PAXIP1-associated glutamate-rich protein 1A (Pagr1a) in Mus musculus

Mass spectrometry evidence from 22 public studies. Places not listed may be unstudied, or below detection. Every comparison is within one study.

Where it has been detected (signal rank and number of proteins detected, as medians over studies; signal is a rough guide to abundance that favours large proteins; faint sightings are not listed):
- microglia — rank 4000 of 7000 (1 study)
- CD4+ T cells — rank 4200 of 7500 (2 studies, 3400 to 4900)
- kidney — rank 4000 of 6800 (1 study)
- BMA3.1A7 cells — rank 3700 of 5500 (1 study)
- pluripotent stem cells — rank 4200 of 7000 (1 study)
- pancreatic cancer cells — rank 4300 of 7100 (1 study)
- bone marrow inflammatory monocytes — rank 4200 of 6700 (1 study)
- CD8+ T cells — rank 4600 of 7100 (3 studies, 3700 to 4600)
- mast cells — rank 4400 of 6600 (1 study)
- cerebellum — rank 4600 of 6900 (1 study)

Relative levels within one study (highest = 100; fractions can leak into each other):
- microglia 100, BV-2 cells 11
- fractions of neural stem cells: nucleus 100, whole 54, cytosol 40

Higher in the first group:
- wild-type Citrobacter rodentium infection vs uninfected — intestinal epithelial cells isolated from the colon of mice — 1.9x (n=2)

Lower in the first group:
- CD3/CD28 activation for 24 h vs non-stimulated, empty vector — primary CD4+ T cells from mice transduced with an empty vector — 1.6x (n=4)
- CD3/CD28 activation for 48 h vs non-stimulated, empty vector — primary CD4+ T cells from mice transduced with an empty vector — 1.7x (n=4)
- IgE, IL-4 and IL-33 vs untreated — cultured primary mouse mast cells — 1.6x (n=4)
- 24 h 2D culture of primary hepatocytes vs whole liver — primary hepatocytes isolated from liver of adult male C57BL/6NTac mice and 2D-cultured vs liver of adult male C57BL/6NTac mice — 2.9x (n=8)
- round spermatids vs late diplotene spermatocytes — sorted male germ cells from mouse testis — 1.9x (n=3)
- Stra8-Cre Rnu11 (U11 snRNA) knockout vs control — testes of postnatal day 14 mice — 1.8x (n=3)

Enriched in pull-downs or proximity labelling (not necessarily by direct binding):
- TRF2 ChIP vs IgG ChIP — ChIP pull-downs of crosslinked chromatin from mouse R1E embryonic stem cells — quantified only in TRF2 ChIP (n=4)
- biotin-labelled p300 proximity pull-down vs no-biotin control — streptavidin pull-downs from mouse embryonic stem cells expressing a p300 proximity-labelling fusion — quantified only in Plus biotin (n=6)
- biotin-labelled p300 proximity pull-down vs no-biotin control — streptavidin pull-downs from mouse gastruloids expressing a p300 proximity-labelling fusion — 4.8x (n=3)

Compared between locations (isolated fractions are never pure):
- nucleus vs whole cell input — mouse neural stem cells — 1.8x higher (n=4)
- nucleus vs cytosol — mouse neural stem cells — 2.4x higher (n=4)

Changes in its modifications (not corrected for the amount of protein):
- S233 phosphorylation (Q99L02): Ybx1 shRNA knockdown vs non-targeting shRNA — mouse Ba/F3 pro-B cells expressing JAK2 V617F — 1.9x higher (n=4)
- S53 phosphorylation (Q99L02): JAK2 V617F vs wild-type JAK2, both untreated — mouse Ba/F3 pro-B cells expressing JAK2 — quantified only in V617F untreated (n=4)
- S53 phosphorylation (Q99L02): EPO vs untreated, wild-type JAK2 — mouse Ba/F3 pro-B cells expressing JAK2 — quantified only in WT EPO (n=4)
- S53 phosphorylation (Q99L02): Ybx1 shRNA knockdown vs non-targeting shRNA — mouse Ba/F3 pro-B cells expressing JAK2 V617F — 1.6x lower (n=4)
- T137 and/or S142 and/or S147 phosphorylation (Q99L02): dexamethasone vs untreated, both insulin-stimulated — mouse 3T3-L1 adipocytes differentiated in culture — 1.7x higher (n=4)
- T137 and/or S142 and/or S147 phosphorylation (Q99L02): antimycin A vs untreated, both insulin-stimulated — mouse 3T3-L1 adipocytes differentiated in culture — 1.7x higher (n=4)